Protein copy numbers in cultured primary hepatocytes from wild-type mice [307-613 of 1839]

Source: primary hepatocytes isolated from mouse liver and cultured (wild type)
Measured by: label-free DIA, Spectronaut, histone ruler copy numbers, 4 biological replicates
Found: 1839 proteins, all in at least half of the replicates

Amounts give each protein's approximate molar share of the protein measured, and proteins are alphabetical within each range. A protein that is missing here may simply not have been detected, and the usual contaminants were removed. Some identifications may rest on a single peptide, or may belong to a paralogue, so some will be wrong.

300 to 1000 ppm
Aadat
Acadsb
Ak4
Alad
Aldh5a1
Anxa3
Anxa7
Atic
C1qbp
Cap1
Cbr4
Cct5
Cct6a
Cct7
Chchd3
Clpp
Clybl
Cml1
Ddx39a
Dhdh
Eci2
Egln2
Elavl1
Erh
Fdps
Fech
Fkbp2
Galm
Gbe1
Gcat
Gclc
Glod4
Glrx
Gpt
Gpt2
Hbb-b1
Hnrnpab
Hnrnpc
Hspa4
Iah1
Lman2
Lrpprc
Manf
Mccc1
Mccc2
Mgll
Mrpl12
Nat8f2
Ndufa11
Ndufb6
Ndufs6
Nipsnap3b
Nqo2
Ogdh
Pdlim5
Ppa2
Ppif
Psat1
Psma2
Psma3
Psma4
Psma6
Psmb2
Psmb5
Psmc2
Psmd11
Psmd3
Rab18
Rab1A
Rab5a
Rap1b
Rars1
Reep6
Sec22b
Sec61a1
Set
Sqor
Srm
Suox
Tars1
Timm9
Tmed10
Trap1
Uba1
Ugt1a6
Ywhab
Zadh2

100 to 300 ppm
Abracl
Acbd5
Acot2
Acsm3
Acss2
Acy3
Adhfe1
Agpat2
Ahsa1
Aimp1
Anp32b
Ap1b1
Ap2b1
Apex1
Apoo
Apool
Arf5
Arf6
Arl1
Arpc1b
Arpp19
As3mt
Asns
Atad3
Atp11c
Atp2a2
Atp6v0d1
Bax
Bola1
Btf3l4
Cand1
Ccdc47
Ccdc58
Ces2e
Chchd4
Cisd2
Cisd3
Coasy
Copa
Copb1
Copb2
Coq9
Cpox
Cryzl2
Ctsl
Cyp2j5
Cyp4a12b
Ddx1
Ddx5
Dhfr
Dnaja1
Dnaja3
Dnajc11
Dnajc3
Dnpep
Dpp4
Echdc1
Eif2s3y
Eif3a
Eif3b
Eif3e
Eif3f
Eif3g
Eif3k
Eif3l
Eif3m
Eif4g1
Eprs1
Etf1
Faah
Fabp2
Fahd1
Fahd2a
Fam136a
Farsb
Fis1
Gamt
Gc
Gckr
Gfer
Gk
Glrx3
Glyctk
Gnb2
Gnpnat1
Gpd2
Gpx4
Gsr
H1-2
Hdhd3
Hnrnpd
Hnrnpm
Htatip2
Iars1
Idh3b
Impa1
Impdh2
Iqgap2
Iscu
Kyat1
Kynu
L2hgdh
Lactb
Letm1
Lyrm4
Mcee
Mecr
Micos13
Mlycd
Mmut
Mpdu1
Mrps36
Mtap
Mtdh
Mtx1
Mybbp1a
Napa
Naprt
Naxd
Naxe
Ndufaf2
Ndufs7
Nop56
Nop58
Nudc
Ociad1
Ola1
Oxsm
Pabpc4
Paics
Pbld2
Pcbd2
Pcyox1
Pcyt2
Pdcd6
Pds5a
Pdxk
Pex14
Pmm2
Pmpca
Pmpcb
Pon3
Ppid
Ppp1cc
Prep
Prodh
Prps1
Prxl2a
Psmb3
Psmb4
Psmb6
Psmb7
Psmc1
Psmc3
Psmc5
Psmc6
Psmd1
Psmd12
Psmd13
Psmd14
Psmd2
Psmd4
Psmd6
Psme2
Ptrh2
Pura
Rab1b
Rab6a
Rad23b
Rbmxl1
Rer1
Rmdn3
Rsu1
Rtcb
RTRAF
Sacm1l
Samm50
Scrn2
Sec11a
Sec13
Septin2
Sh3bgrl
Slirp
Smim26
Snrpa1
Snrpd1
Snrpg
Spcs1
Spcs2
Spcs3
Spryd4
Sptan1
Srprb
Srxn1
Ssb
Stoml2
Stt3a
Sub1
Surf4
Syncrip
Synj2bp
Tardbp
Timm44
Tmed5
Tmem167a
Tmod3
Tomm40
Tomm70
Ttc38
Txn2
Txndc5
Txnrd1
Txnrd2
Ube2k
Urad
Usp14
Vcl
Vps26a
Yars1
Ywhaq